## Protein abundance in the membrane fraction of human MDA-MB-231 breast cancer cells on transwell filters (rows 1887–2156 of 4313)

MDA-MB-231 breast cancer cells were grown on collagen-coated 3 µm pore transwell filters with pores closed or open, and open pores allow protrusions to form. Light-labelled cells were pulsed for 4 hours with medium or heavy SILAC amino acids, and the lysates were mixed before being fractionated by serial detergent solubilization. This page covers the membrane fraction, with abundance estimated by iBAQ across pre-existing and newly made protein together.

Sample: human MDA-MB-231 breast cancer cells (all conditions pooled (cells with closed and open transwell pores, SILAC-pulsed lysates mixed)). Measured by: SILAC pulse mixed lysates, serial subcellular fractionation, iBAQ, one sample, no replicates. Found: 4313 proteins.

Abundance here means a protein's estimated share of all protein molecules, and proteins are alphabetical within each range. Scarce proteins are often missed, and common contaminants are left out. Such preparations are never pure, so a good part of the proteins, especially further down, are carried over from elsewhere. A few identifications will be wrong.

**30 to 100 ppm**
• ADAM15
• AGMAT
• AHSA1
• API5
• APLP2
• ARHGEF1
• ARMC1
• ATIC
• ATR
• AUP1
• BCAM
• BCAS2
• BCKDHB
• BCL2L13
• BLOC1S1
• C8orf33
• CDCA3
• CDK11B/CDK11A
• CHORDC1
• CST4
• CTPS1
• CWC27
• DBN1
• DFFA
• DYNC1LI2
• EIF4G2
• ELAC2
• ELOB
• EMC1
• ENAH
• EPHB2
• EXOSC1
• F11R
• FDX1
• FLVCR1
• FOXRED1
• GFPT1
• GLB1
• GPN1
• GYG1
• HPRT1
• HS1BP3
• HTATIP2
• LACTB2
• LAGE3
• LARP4
• LLGL1
• LPP
• MATR3
• MBLAC2
• MRM3
• MTFP1
• MYH10
• NAPG
• NME6
• NPC1
• NUDCD3
• OARD1
• ODR4
• PACSIN3
• PALM2AKAP2
• PBK
• PLAA
• PLBD2
• PPOX
• PPP2R5E
• PRPF4
• PTPMT1
• PTRHD1
• PTX3
• PYM1
• QARS1
• RAB13
• RAB29
• RAPH1
• RDH13
• REEP6
• RNF170
• RO60
• SLC20A2
• SPRYD7
• TCIRG1
• THNSL1
• TIMM21
• TK2
• TMPPE
• TOM1L2
• TUBB8/TUBB8B
• TYMS
• UBA5
• UBXN1
• UROD
• USP13
• USP39
• VAMP4
• VPS35

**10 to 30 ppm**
• ABCB10
• ADISSP
• ADK
• ADPRS
• AFG3L2
• AKT1S1
• ALG9
• ANTXR2
• AP1B1
• APOL2
• ARK2N
• ARL2BP
• ARPC1B
• ASAH1
• ATXN2
• BET1L
• BLOC1S5
• BORCS6
• BPNT2
• CANT1
• CCDC51
• CDKAL1
• CHMP4A
• CLMN
• COL13A1
• COPG2
• COPS6
• COQ3
• CRELD2
• CSPG4
• CYBC1
• DAGLB
• DAP3
• DCTN5
• DCTPP1
• DDX1
• DLGAP4
• DNAJA3
• DNM2
• DNMBP
• DRG1
• ERBIN
• EXOSC2
• EXOSC9
• FAU
• FLOT2
• FUBP3
• FUT8
• GAMT
• GAR1
• GIPC1
• GMPPB
• GMPS
• GNAI1
• GOLGA1
• GPR107
• GRN
• GSDME
• HARS2
• HIP1R
• HNRNPUL2
• IFT20
• KLC2
• LAMB1
• LARP1
• LARP6
• LARP7
• LEMD2
• LIMA1
• LRCH4
• LRRC20
• LSM14A
• MANF
• MAP2K3
• MEAK7
• MGME1
• MRPL41
• MRPS21
• MRPS9
• MSH2
• MTPAP
• MYO6
• MZT2A/MZT2B
• NDC1
• NDUFB6
• NEGR1
• NLN
• NOA1
• NUFIP2
• NUP35
• NUP58
• NUP88
• OPTN
• OXSM
• PABPC4
• PARP1
• PCYT2
• PDLIM2
• PDPR
• PEPD
• PKN2
• PLXNB2
• PNP
• PNPLA6
• POFUT2
• POLDIP3
• PPIL3
• PPM1F
• PPP1R11
• PPP2R2A
• PPP2R5D
• PRKCD
• PRPF3
• PRRC1
• PRRC2C
• PTPRJ
• PUF60
• PUS1
• PYGL
• PYURF
• RAB24
• RAB3GAP1
• RAC1/RAC3
• RANBP3
• RCN3
• RETSAT
• RIC8A
• RSRC2
• SARAF
• SCYL1
• SDCBP
• SDF2L1
• SDHAF2
• SDHAF4
• SEC23IP
• SELENOF
• SERPINB9
• SGPP1
• SIRT5
• SLAIN2
• SLC25A24
• SLMAP
• SMC2
• SNTB2
• SNX1
• SOD2
• SPAG9
• SPATS2L
• SREK1IP1
• SRRM1
• SRSF10
• SSU72
• STARD7
• STEAP3
• SUN2
• SUPT5H
• SURF1
• TBCE
• TGFBR1
• TNS3
• TPR
• TRMT1
• TRMT6
• TSPAN6
• UBA2
• VAMP7
• VPS26C
• XPO7
• YBX3
• YIPF6
• ZDHHC5
• ZFAND1
• ZNF622
• ZRANB2